LPI 19:0

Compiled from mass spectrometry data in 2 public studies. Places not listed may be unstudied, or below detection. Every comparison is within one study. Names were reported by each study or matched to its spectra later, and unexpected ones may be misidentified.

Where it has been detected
  feces (Homo sapiens); 1 study
  liver (Mus musculus); 1 study
  liver tumor (Mus musculus); 1 study